Title: rpsG (Small ribosomal subunit protein uS7), Escherichia coli

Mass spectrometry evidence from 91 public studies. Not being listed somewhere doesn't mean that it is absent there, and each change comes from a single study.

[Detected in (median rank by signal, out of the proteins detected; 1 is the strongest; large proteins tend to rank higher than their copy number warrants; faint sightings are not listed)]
• cultured cells (Escherichia coli with Escherichia phage hildybeyeler) | rank 19 of 2400 (1 study)
• cultured cells (Escherichia coli with Escherichia virus T7) | rank 27 of 2700 (1 study)
• cultured cells (Escherichia coli with Eggerthella lenta) | rank 23 of 1300 (1 study)
• cultured cells (Escherichia coli with Piromyces finnis) | rank 34 of 1600 (1 study)
• cultured cells | rank 51 of 1600 (73 studies, middle half 25 to 73)
• biofilm | rank 70 of 2100 (2 studies, 57 to 83)
• adhered cells | rank 78 of 1000 (1 study)
• SNU-C5 cells (Homo sapiens with Escherichia coli) | rank 4000 of 9100 (1 study)

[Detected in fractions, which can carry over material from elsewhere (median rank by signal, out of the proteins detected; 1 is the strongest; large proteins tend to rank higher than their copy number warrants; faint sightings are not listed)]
• cultured cells, OOPS interphase | rank 2 of 1100 (1 study)
• cultured cells, 30S ribosomal particles | rank 5 of 1000 (1 study)
• cultured cells, 20S particles | rank 7 of 1100 (1 study)
• cultured cells, soluble high molecular weight fraction | rank 9 of 1800 (1 study)
• cultured cells, 40S particles | rank 16 of 1000 (1 study)
• cultured cells, ribosomes | rank 11 of 460 (2 studies, 10 to 12)
• cultured cells, membrane vesicles, gradient fraction 2 | rank 19 of 760 (1 study)
• cultured cells, 50S ribosomal particles | rank 31 of 860 (1 study)
• cultured cells, protein aggregates | rank 53 of 2400 (1 study)
• cultured cells, soluble fraction | rank 60 of 2100 (1 study)
• cultured cells, insoluble fraction | rank 52 of 1500 (4 studies, 4 to 130)
• cultured cells, membrane vesicles, gradient fraction 11 | rank 62 of 1900 (1 study)
• cultured cells, Tris-soluble fraction | rank 44 of 830 (1 study)
• cultured cells, 50S ribosomal subunits | rank 42 of 560 (1 study)
• cultured cells, membrane vesicles, gradient fraction 10 | rank 65 of 1100 (1 study)
• cultured cells, inclusion bodies | rank 70 of 1100 (1 study)
• cultured cells, membrane vesicles | rank 90 of 1500 (1 study)
• cultured cells, membrane vesicles, gradient fraction 8 | rank 110 of 2000 (1 study)
• colony biofilm, outer membrane and extracellular matrix | rank 65 of 610 (1 study)
• cultured cells, membrane vesicles, gradient fraction 3 | rank 120 of 1600 (1 study)
• cultured cells, extracellular vesicles | rank 79 of 660 (2 studies, 43 to 120)
• cultured cells, membranes | rank 130 of 1600 (2 studies, 120 to 140)
• cultured cells, membrane vesicles, gradient fraction 7 | rank 160 of 2000 (1 study)
• cultured cells, Tris/SDS-soluble fraction | rank 96 of 650 (1 study)
• cultured cells, membrane vesicles, gradient fraction 6 | rank 190 of 2000 (1 study)
• cultured cells, membrane vesicles, gradient fraction 5 | rank 240 of 2000 (1 study)
• cultured cells, membrane vesicles, gradient fraction 4 | rank 290 of 2000 (1 study)
• cultured cells, Tris/Triton X-100-soluble fraction | rank 250 of 820 (1 study)

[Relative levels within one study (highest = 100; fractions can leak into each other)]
• fractions of cultured cells: membrane vesicles, gradient fraction 2 100, membrane vesicles, gradient fraction 11 43, membrane vesicles 37, membrane vesicles, gradient fraction 10 37, down to membrane vesicles, gradient fraction 4 19
• fractions of cultured cells: Tris-soluble fraction 100, Tris/SDS-soluble fraction 58, Tris/Triton X-100-soluble fraction 20

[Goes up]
• Escherichia coli K-12 cells growing in LB | 90 min outgrowth vs stationary phase (0 min) | 3.8-fold (n=2)
• Escherichia coli ATCC 25922 cells grown in LB to early stationary phase | corramycin (0.125x MIC) vs DMSO | 1.5-fold (n=4)
• cultured Escherichia coli K-12 MG1655 cells grown in LB broth | lyophilized vs flash-frozen cell pellets before bead-beating | 5.5-fold (n=5)
• human SNU-C5 colorectal cancer cells | EPEC-0 infection (2 h) vs uninfected | 12-fold (n=2)
• human SNU-C5 colorectal cancer cells | EPEC-1 infection (2 h) vs uninfected | 62-fold (n=2)
• human SNU-C5 colorectal cancer cells | EPEC-2 infection (2 h) vs uninfected | 54-fold (n=2)
• human SNU-C5 colorectal cancer cells | EPEC-1 TirAA infection (2 h) vs uninfected | 77-fold (n=2)

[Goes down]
• 20S particles from sucrose gradients of Escherichia coli K-12 cells vs 30S ribosomal particles from sucrose gradients of Escherichia coli K-12 cells | 20S particles vs 30S particles, both in rneΔMTS strain | 6.3-fold (n=3)
• Escherichia coli K-12 DH5α cells grown in M9LB medium | early stationary phase vs exponential phase | 1.3-fold (n=3)
• OOPS interphase (protein-RNA adducts) from UV-cross-linked Escherichia coli cells | RNase digestion vs no RNase | 2.2-fold (n=4)
• Escherichia coli BW25113 cells grown anaerobically in LB with nitrate | tusA deletion vs wild type | 1.5-fold (n=3)
• engineered formatotrophic Escherichia coli K4 strains | K4M* strain vs K4e parental strain | 1.6-fold (n=3)
• engineered formatotrophic Escherichia coli K4 strains | evolved K4Me2 vs K4e parental strain | 1.6-fold (n=3)
• Escherichia coli cells grown in M9 minimal medium | strain LY177 vs strain BW25113, both in glucose | 1.8-fold (n=3)

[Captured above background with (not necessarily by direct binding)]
• Escherichia coli M6 mutant cells | Cysto-33 probe pull-down vs DMSO control | 2.6-fold (n=4)
• soluble lysate of Escherichia coli on Ni-NTA columns | Resc4 pull-down vs column without bait | 13-fold (n=2)

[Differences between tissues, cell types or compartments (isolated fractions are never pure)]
• Escherichia coli K-12 MG1655 cells grown in LB to early stationary phase | Tris/Triton X-100-soluble fraction vs Tris-soluble fraction | 3.1-fold lower (n=3)
• Escherichia coli K-12 MG1655 cells grown in LB to early stationary phase | Tris/SDS-soluble fraction vs Tris-soluble fraction | 1.6-fold lower (n=3)